# Oryza sativa Os03g0248600 (phosphopyruvate hydratase)

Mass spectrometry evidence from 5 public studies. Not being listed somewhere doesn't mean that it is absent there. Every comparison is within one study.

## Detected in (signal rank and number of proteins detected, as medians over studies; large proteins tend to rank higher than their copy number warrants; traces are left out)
* leaf; no. 490 of 7800 (3 studies, 69 to 3100)
* seedling; no. 680 of 4200 (1 study)
* seed; no. 1100 of 6000 (1 study)

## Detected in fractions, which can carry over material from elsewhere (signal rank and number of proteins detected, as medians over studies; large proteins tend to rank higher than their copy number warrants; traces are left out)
* mature grain, starch granules; no. 240 of 1200 (1 study)

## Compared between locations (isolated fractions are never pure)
* seed vs leaf [Oryza sativa]: 2.1× lower (n=3)